## MRPL23 (Large ribosomal subunit protein uL23m) in Homo sapiens (entries 1 to 297 of 594)

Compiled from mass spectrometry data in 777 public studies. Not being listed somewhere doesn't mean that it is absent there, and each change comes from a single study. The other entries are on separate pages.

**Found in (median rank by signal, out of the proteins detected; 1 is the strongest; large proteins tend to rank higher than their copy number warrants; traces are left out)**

- VL-17A cells — rank 590 of 6100 (1 study)
- Flp-In T-REx 293 cells — rank 710 of 8300 (1 study)
- jejunal enteroids — rank 650 of 6700 (1 study)
- IMR-90 cells — rank 710 of 7500 (1 study)
- jejunal enterocytes — rank 780 of 6200 (1 study)
- HEK293A cells — rank 710 of 4400 (1 study)
- rectal cancer — rank 680 of 4000 (1 study)
- jejunal mucosa — rank 880 of 6400 (1 study)
- blastocyst — rank 870 of 5800 (1 study)
- NCI-H660 cells — rank 1200 of 9500 (1 study)
- LNCaP cells — rank 1000 of 6300 (5 studies, 960 to 2900)
- Merkel cell carcinoma xenograft tumor (Homo sapiens with Mus musculus) — rank 1400 of 11000 (1 study)
- GP2d cells — rank 1100 of 6700 (1 study)
- OVSAHO cells — rank 990 of 5000 (1 study)
- PEO1 cells — rank 1200 of 6300 (1 study)
- iPSC-derived endothelial cells — rank 1300 of 6700 (1 study)
- BE(2)-C cells — rank 1400 of 7400 (1 study)
- mobilized peripheral blood CD34+ cells — rank 1500 of 8300 (1 study)
- liver metastasis — rank 1400 of 7000 (1 study)
- HSC-6 cells — rank 970 of 3200 (1 study)
- prostate cancer cells — rank 1700 of 8400 (2 studies, 1100 to 2200)
- OV231 cells — rank 1600 of 7200 (1 study)
- lung adenocarcinoma cells — rank 1600 of 7100 (2 studies, 950 to 2200)
- SK-MEL-28 cells — rank 1600 of 7000 (2 studies, 1400 to 1800)
- cultured cancer cells — rank 1700 of 8300 (1 study)
- A2780 cells — rank 1500 of 6100 (4 studies, 1400 to 1600)
- leukemic stem/progenitor cells — rank 1700 of 7800 (1 study)
- KM12 cells — rank 1600 of 6700 (1 study)
- prostate tumor orthograft (Homo sapiens with Mus musculus) — rank 1000 of 3000 (1 study)
- liver sinusoidal endothelial cells — rank 1600 of 6800 (1 study)
- ChiPS4 cells — rank 1200 of 3900 (1 study)
- SCC-25 cells — rank 1100 of 3300 (1 study)
- H1299 cells — rank 1700 of 7300 (3 studies, 1500 to 1800)
- MEG-01 cells — rank 1700 of 7300 (2 studies, 1200 to 2200)
- iPSC-derived cardiomyocytes — rank 1600 of 6100 (6 studies, 1100 to 1700)
- AGS cells — rank 1500 of 5300 (3 studies, 1400 to 2000)
- H441 cells — rank 1800 of 7700 (2 studies, 1600 to 2000)
- JHOC-5 cells — rank 1700 of 6900 (2 studies, 1400 to 1900)
- SW1463 cells — rank 1900 of 8600 (1 study)
- pancreatic cancer cells — rank 1600 of 5900 (2 studies, 1100 to 2000)
- PSN1 cells — rank 1900 of 8900 (1 study)
- neural progenitor cells — rank 1800 of 7500 (2 studies, 1700 to 1900)
- 2-cell embryo — rank 1600 of 6100 (1 study)
- OE33 cells — rank 1500 of 5500 (1 study)
- germinal vesicle oocytes — rank 1700 of 6000 (1 study)
- LNCaP AI cells — rank 1800 of 6700 (1 study)
- cardiac organoids — rank 1600 of 5200 (2 studies, 1200 to 1900)
- iPSC-derived neurons — rank 1800 of 6900 (5 studies, 1400 to 3300)
- QBI-293 cells — rank 1800 of 7000 (1 study)
- SK-N-BE(2)-C cells — rank 1500 of 4700 (1 study)
- OE19 cells — rank 1200 of 3200 (1 study)
- skin tumor — rank 1800 of 6500 (1 study)
- aortic smooth muscle cells — rank 1600 of 5300 (1 study)
- HL-60 cells — rank 1700 of 5500 (4 studies, 700 to 3200)
- NIH:OVCAR-3 cells — rank 1600 of 4900 (1 study)
- skin organoid epidermis — rank 1900 of 7100 (1 study)
- CD4+ T cells — rank 2000 of 7700 (2 studies, 1100 to 2900)
- HEL cells — rank 1700 of 5500 (1 study)
- colon goblet cells — rank 1900 of 6800 (1 study)
- CD8+ CAR-T cells — rank 1800 of 6400 (1 study)
- KURAMOCHI cells — rank 1600 of 5100 (1 study)
- cardiac microtissue — rank 1300 of 3300 (1 study)
- HEK293 cells — rank 1900 of 6500 (38 studies, middle half 1500 to 2600)
- OVCAR-3 cells — rank 2200 of 8700 (2 studies, 1900 to 2500)
- MM.1S cells — rank 1800 of 5600 (8 studies, middle half 1500 to 2400)
- HepG2 cells — rank 1800 of 6000 (20 studies, middle half 1400 to 2200)
- interventricular septum — rank 1800 of 5400 (1 study)
- neural stem cells — rank 2200 of 8400 (2 studies, 1700 to 2600)
- LUHMES cells — rank 1600 of 4700 (2 studies, 1500 to 1800)
- skeletal muscle fibers — rank 1400 of 3200 (1 study)
- U-87 MG cells — rank 2100 of 7900 (2 studies, 2000 to 2300)
- T24 cells — rank 1900 of 6400 (2 studies, 1400 to 2400)
- glioma stem cells — rank 2000 of 7000 (3 studies, 1900 to 4400)
- RD cells — rank 2100 of 7700 (2 studies, 1900 to 2300)
- Flp-In 293 cells — rank 2100 of 7700 (1 study)
- SK-MEL-2 cells — rank 2000 of 6600 (1 study)
- HPAF-II cells — rank 1100 of 1900 (1 study)
- brainstem organoids — rank 1300 of 3000 (1 study)
- HMC3 cells — rank 2200 of 8100 (2 studies, 1400 to 3000)
- EA.hy926 cells — rank 2200 of 7900 (2 studies, 1100 to 3300)
- heart left ventricle — rank 2000 of 6800 (2 studies, 1500 to 2500)
- lung endothelial cells — rank 2300 of 8500 (1 study)
- intestine — rank 1300 of 2600 (1 study)
- VCaP cells — rank 2000 of 6300 (2 studies, 1600 to 2300)
- HT-29 cells — rank 2200 of 7500 (5 studies, 300 to 4300)
- cancer cell lines — rank 2100 of 7300 (1 study)
- BT-474 cells — rank 2000 of 6100 (3 studies, 1700 to 3300)
- kidney endothelial cells — rank 2300 of 8500 (1 study)
- IGROV1 cells — rank 1800 of 5200 (1 study)
- PC-3 cells — rank 2200 of 7500 (5 studies, 1200 to 3600)
- myocardium — rank 2000 of 6000 (1 study)
- VM-Cub-1 cells — rank 1200 of 2400 (1 study)
- CuFi-5 cells — rank 1500 of 3700 (1 study)
- H460 cells — rank 1800 of 4800 (2 studies, 1300 to 2200)
- HaCaT cells — rank 2000 of 6200 (4 studies, 620 to 2600)
- BLM cells — rank 2200 of 7700 (1 study)
- intestinal organoid monolayers (Homo sapiens with microbial community) — rank 2000 of 6300 (1 study)
- MCF-7 cells — rank 1900 of 5300 (18 studies, middle half 1500 to 2700)
- brain endothelial cells — rank 2400 of 8500 (1 study)
- Huh7 cells — rank 2200 of 7200 (9 studies, middle half 2000 to 3400)
- BT-20 cells — rank 1600 of 4000 (1 study)
- left ventricle myocardium — rank 1400 of 2800 (1 study)
- umbilical vein endothelial cells — rank 2000 of 5600 (4 studies, 1600 to 2300)
- MO3.13 cells — rank 1500 of 3100 (1 study)
- diffuse intrinsic pontine glioma cells — rank 1500 of 3300 (1 study)
- NCI-H1975 cells — rank 2300 of 7900 (1 study)
- induced hepatocytes — rank 2000 of 5900 (1 study)
- Panc-1 cells — rank 2100 of 6600 (5 studies, 1400 to 3800)
- prostate cancer organoids — rank 2200 of 7100 (1 study)
- sensorimotor cortex — rank 1500 of 3200 (1 study)
- aortic endothelial cells — rank 2500 of 8600 (1 study)
- A375R cells — rank 2000 of 5600 (1 study)
- medulloblastoma tumor — rank 2400 of 8300 (1 study)
- colorectal adenoma — rank 1900 of 5200 (2 studies, 1300 to 2600)
- induced pluripotent stem cells — rank 2300 of 7500 (16 studies, middle half 1500 to 2500)
- patient-derived glioblastoma cells — rank 1700 of 4100 (1 study)
- H292 cells — rank 1100 of 1700 (1 study)
- valve interstitial cells — rank 2300 of 7600 (1 study)
- MV4-11 cells — rank 2200 of 6700 (5 studies, 1100 to 3400)
- ES-2 cells — rank 1900 of 4800 (1 study)
- LP-1 cells — rank 2400 of 8100 (1 study)
- HUVEC — rank 2500 of 8500 (3 studies, 1300 to 2700)
- HCC1937 cells — rank 1700 of 4100 (1 study)
- glioblastoma primary cells — rank 1500 of 3200 (1 study)
- RH36 cells — rank 1800 of 4300 (1 study)
- MelJuSo cells — rank 2200 of 6700 (1 study)
- colorectal cancer organoids — rank 2200 of 6400 (1 study)
- K562 cells — rank 2200 of 6600 (14 studies, middle half 2000 to 3000)
- T cells — rank 1800 of 4400 (3 studies, 1500 to 2800)
- liver endothelial cells — rank 2500 of 8400 (1 study)
- epithelial cells — rank 1500 of 2900 (1 study)
- bile duct — rank 1900 of 4600 (1 study)
- 22Rv1 cells — rank 2000 of 5200 (5 studies, 620 to 3200)
- SK-MEL-147 cells — rank 2500 of 8000 (1 study)
- OPM-2 cells — rank 2500 of 8100 (1 study)
- DLD-1 cells — rank 2600 of 8900 (3 studies, 2200 to 4400)
- MOLM-13 cells — rank 1900 of 4800 (4 studies, 670 to 3700)
- SNU-387 cells — rank 2200 of 6300 (2 studies, 1700 to 2800)
- skeletal muscle — rank 1900 of 4400 (4 studies, 1500 to 2500)
- melanoma tumor — rank 1500 of 2700 (1 study)
- Calu-3 cells (Homo sapiens with Severe acute respiratory syndrome coronavirus 2) — rank 2100 of 5800 (2 studies, 1700 to 2600)
- blood outgrowth endothelial cells — rank 2600 of 8300 (1 study)
- colon organoids — rank 2100 of 5400 (2 studies, 1900 to 2400)
- cardiac endothelial cells — rank 2600 of 8400 (1 study)
- hepatic stellate cells — rank 2300 of 6400 (1 study)
- soleus muscle — rank 1700 of 3600 (1 study)
- endothelial colony forming cells — rank 2700 of 8300 (1 study)
- HepaRG cells — rank 1400 of 2400 (1 study)
- MD55A3 cells — rank 2600 of 7700 (1 study)
- A431 cells — rank 2600 of 7900 (3 studies, 1700 to 3500)
- gastric cancer cell lines — rank 2500 of 7500 (1 study)
- KYSE-270 cells — rank 2700 of 8300 (1 study)
- HEK293 Flp-In cells — rank 2700 of 8400 (1 study)
- HAP1 cells — rank 2500 of 7100 (9 studies, middle half 1800 to 3100)
- NCI-H2030 cells — rank 2200 of 5600 (2 studies, 2000 to 2400)
- CD4+ CAR-T cells — rank 2100 of 5100 (1 study)
- occipital artery — rank 1900 of 4200 (1 study)
- stem cell-derived cerebral organoids — rank 2200 of 5600 (1 study)
- SaOS-2 cells — rank 2200 of 5400 (2 studies, 2100 to 2300)
- CHLA-266 cells — rank 1600 of 2700 (1 study)
- SW480 cells — rank 2600 of 7900 (5 studies, 1100 to 4400)
- coronary artery endothelial cells — rank 2100 of 4800 (2 studies, 1600 to 2500)
- A375 cells — rank 2300 of 6000 (11 studies, middle half 2000 to 2900)
- OMM2.5 cells — rank 1700 of 3400 (1 study)
- limbal epithelial stem cells — rank 1900 of 4100 (1 study)
- T-REx-293 cells — rank 2500 of 7100 (2 studies, 1500 to 3500)
- embryonic stem cells — rank 2500 of 7100 (6 studies, 1100 to 5300)
- NB1 cells — rank 2800 of 8300 (2 studies, 2200 to 3400)
- BT12 cells — rank 1500 of 2400 (1 study)
- MCF10A cells — rank 2300 of 6000 (8 studies, middle half 1700 to 2700)
- GAMG cells — rank 2600 of 7400 (1 study)
- OMM2.3 cells — rank 1800 of 3300 (1 study)
- cortical organoids — rank 2400 of 6100 (1 study)
- pancreatic islets — rank 2600 of 6900 (1 study)
- HEK293T cells — rank 2300 of 5600 (30 studies, middle half 1800 to 2600)
- U251 cells — rank 2300 of 5400 (3 studies, 1900 to 2900)
- brain microvascular endothelial cells — rank 2200 of 4900 (5 studies, 1900 to 2500)
- NCH82 cells — rank 1600 of 2600 (1 study)
- HUVEC-CS cells — rank 2400 of 5900 (1 study)
- heart — rank 2000 of 4300 (2 studies, 1500 to 2600)
- iPSC-derived cardiomyocyte differentiation culture — rank 2100 of 4400 (1 study)
- NUGC-4 cells — rank 1500 of 2300 (1 study)
- choroid plexus organoids — rank 2500 of 6300 (1 study)
- CaOV3 cells — rank 2200 of 5000 (1 study)
- transplanted colon organoids — rank 2200 of 4700 (1 study)
- pancreatic ductal adenocarcinoma xenograft (Homo sapiens with Mus musculus) — rank 1700 of 2800 (1 study)
- LS180 cells — rank 3300 of 11000 (1 study)
- kidney — rank 2000 of 3900 (5 studies, 1200 to 3600)
- TT cells — rank 2800 of 8100 (1 study)
- RD cells (Homo sapiens with Enterovirus A71) — rank 1600 of 2600 (1 study)
- middle temporal gyrus — rank 1800 of 3200 (1 study)
- skin fibroblasts — rank 2400 of 5700 (3 studies, 2000 to 2400)
- OKF6/TERT1 cells — rank 2000 of 4100 (1 study)
- AML cells — rank 2500 of 6000 (3 studies, 960 to 2700)
- SH-SY5Y cells — rank 2800 of 7500 (12 studies, middle half 2000 to 4100)
- glioblastoma stem cells — rank 1700 of 2900 (2 studies, 1400 to 2000)
- 1411H cells — rank 1500 of 2100 (1 study)
- trophectoderm-like cells — rank 3000 of 8600 (1 study)
- hepatocytes — rank 2100 of 4500 (5 studies, 2100 to 2500)
- ReN-derived astrocytes — rank 1500 of 2300 (1 study)
- lymphoma cell lines — rank 3100 of 9100 (1 study)
- A549 cells — rank 2700 of 7200 (19 studies, middle half 2200 to 3100)
- iPSC-derived astrocytes — rank 2700 of 6800 (4 studies, 2000 to 2800)
- H4 cells — rank 2300 of 5100 (1 study)
- enteroids — rank 2600 of 6300 (1 study)
- T47D cells — rank 2000 of 3800 (7 studies, 920 to 4200)
- LS174T cells — rank 2500 of 6000 (1 study)
- BJ-5ta cells — rank 2600 of 6400 (1 study)
- iPSC-derived cardiac cells — rank 2700 of 6800 (1 study)
- microglia — rank 2800 of 7200 (1 study)
- kidney cortex — rank 2600 of 6200 (1 study)
- THP-1 cells (Homo sapiens with Semliki Forest virus) — rank 2300 of 4900 (1 study)
- pancreatic stellate cells — rank 2100 of 4200 (1 study)
- A549 cells (Homo sapiens with Influenza B virus) — rank 2400 of 5300 (1 study)
- HepAD38 cells — rank 2200 of 4400 (1 study)
- colorectal tumor — rank 2600 of 6100 (3 studies, 2300 to 3100)
- pancreas — rank 2600 of 6200 (3 studies, 1200 to 3700)
- left ventricle — rank 2300 of 5000 (5 studies, 1300 to 2800)
- MDA-MB-231 cells — rank 2500 of 5700 (19 studies, middle half 2300 to 3200)
- trophoblast stem cells — rank 2400 of 5200 (2 studies, 1900 to 2900)
- HBLAK cells — rank 1600 of 2400 (1 study)
- peripheral blood AML blasts — rank 2500 of 5500 (1 study)
- PLB-985 cells — rank 2600 of 5900 (1 study)
- A549 cells (Homo sapiens with Influenza A virus) — rank 2800 of 7100 (4 studies, 2000 to 3000)
- RPMI-8226 cells — rank 2300 of 4900 (3 studies, 1100 to 2800)
- skin — rank 2400 of 5200 (1 study)
- HMEC-1 cells — rank 2000 of 3300 (1 study)
- BeWo b30 cells — rank 2000 of 3400 (1 study)
- RMG-1 cells — rank 1700 of 2500 (1 study)
- liver — rank 2400 of 5000 (4 studies, 1900 to 4400)
- bladder cancer cell lines — rank 2400 of 4900 (1 study)
- temporal artery — rank 2200 of 4200 (1 study)
- MFM223 and MDA-MB-231 cells — rank 2900 of 6900 (1 study)
- GSC456 glioblastoma stem cells — rank 2900 of 7000 (1 study)
- differentiated neural progenitor cells — rank 2700 of 5900 (1 study)
- intracellular in epithelial cells (Pseudomonas aeruginosa with Homo sapiens) — rank 2200 of 4200 (1 study)
- RKO cells — rank 2600 of 5800 (2 studies, 2600 to 2700)
- SK-MEL-239 cells — rank 2400 of 4700 (1 study)
- A549 cells (Homo sapiens with Severe acute respiratory syndrome coronavirus 2) — rank 2300 of 4500 (3 studies, 1300 to 2600)
- EGI-1 cells — rank 2700 of 5800 (1 study)
- oral squamous cell carcinoma — rank 2400 of 4600 (1 study)
- keratinocytes — rank 2400 of 4600 (2 studies, 2200 to 2500)
- SK-N-SH cells (Homo sapiens with West Nile virus) — rank 2000 of 3200 (1 study)
- adrenal gland — rank 2900 of 6900 (2 studies, 2300 to 3500)
- H4 neuroglioma cells — rank 2100 of 3500 (1 study)
- H1975 cells — rank 1900 of 3000 (1 study)
- medulloblastoma — rank 3100 of 7700 (2 studies, 2400 to 3800)
- Ramos cells — rank 2600 of 5500 (4 studies, 1700 to 4700)
- LS1034 cells — rank 3100 of 7900 (1 study)
- SK-N-SH cells (Homo sapiens with Japanese encephalitis virus) — rank 2000 of 3200 (1 study)
- Caco-2 cells (Homo sapiens with Severe acute respiratory syndrome coronavirus 2) — rank 2400 of 4700 (2 studies, 2200 to 2700)
- SK-N-SH cells — rank 2000 of 3300 (1 study)
- cultured adipocytes — rank 2800 of 6000 (1 study)
- skeletal muscle myotubes — rank 2100 of 3400 (2 studies, 1900 to 2200)
- SU.86.86 cells — rank 3200 of 7900 (1 study)
- SK-BR-3 cells — rank 2400 of 4400 (2 studies, 1500 to 3200)
- AC16 cells — rank 2900 of 6500 (2 studies, 2400 to 3400)
- WM239A cells — rank 3000 of 7200 (1 study)
- bone marrow mesenchymal stromal cells — rank 2500 of 4800 (2 studies, 2000 to 3000)
- iPS cells — rank 2200 of 3800 (4 studies, 1900 to 2900)
- Expi293F cells — rank 2100 of 3400 (1 study)
- UM-UC-3 cells — rank 2000 of 3100 (1 study)
- OV81.2 cells — rank 3100 of 7200 (1 study)
- THP-1 cells — rank 2400 of 4400 (13 studies, middle half 1900 to 2600)
- differentiated neurons — rank 2100 of 3200 (1 study)
- MIA PaCa-2 cells — rank 2800 of 6100 (8 studies, middle half 2000 to 3400)
- patient-derived tumoroids — rank 3000 of 6600 (1 study)
- Ishikawa cells — rank 2700 of 5400 (2 studies)
- HCT116 cells — rank 2800 of 6000 (21 studies, middle half 1500 to 3400)
- HSMM-C3 cells — rank 2400 of 4100 (1 study)
- colon cancer cells — rank 2900 of 6100 (1 study)
- exocrine pancreas — rank 2800 of 5800 (2 studies, 2200 to 3400)
- iPSC-derived midbrain dopaminergic neurons — rank 3000 of 6800 (2 studies, 1700 to 4400)
- KCNR cells — rank 3400 of 8700 (1 study)
- Jurkat cells — rank 3100 of 7100 (8 studies, middle half 2800 to 3500)
- HFF-1 cells — rank 2700 of 5400 (3 studies, 2000 to 3600)
- A549-ACE2 cells (Homo sapiens with Severe acute respiratory syndrome-related coronavirus) — rank 2800 of 5700 (1 study)
- breast tumor — rank 2500 of 4700 (4 studies, 1100 to 3400)
- SK-OV-3 cells — rank 2600 of 4900 (2 studies, 1900 to 3300)
- acute myeloid leukemia cells — rank 2400 of 4300 (1 study)
- RPE1 cells — rank 2400 of 4200 (2 studies, 1600 to 3200)
- SK-N-SH cells (Homo sapiens with Severe acute respiratory syndrome coronavirus 2) — rank 2500 of 4600 (1 study)
- myotubes — rank 2600 of 4800 (1 study)
- mesenchymal stem cells — rank 3100 of 6800 (3 studies, 1200 to 5000)
- NCI-H929 cells — rank 3500 of 8500 (1 study)
- adipose-derived stem cells — rank 2100 of 3100 (1 study)
- neuroepithelial stem cells — rank 2200 of 3200 (1 study)
- A549-ACE2 cells — rank 2900 of 5700 (3 studies, 2900 to 3500)
- organotypic epidermis — rank 3100 of 6700 (1 study)
- SD-1 cells — rank 2900 of 5700 (1 study)
- U2OS cells — rank 2800 of 5400 (15 studies, middle half 2500 to 3200)
- ovarian tumor — rank 3300 of 7300 (3 studies, 3200 to 4100)
- PNT1A cells — rank 2800 of 5300 (1 study)
- Huh7 cells (Homo sapiens with Severe acute respiratory syndrome coronavirus 2) — rank 2500 of 4200 (1 study)
- SCaBER cells — rank 2800 of 5400 (1 study)
- A-498 cells — rank 3300 of 7400 (1 study)
- pericytes (Homo sapiens with Human immunodeficiency virus 1 with Severe acute respiratory syndrome coronavirus 2) — rank 3100 of 6500 (1 study)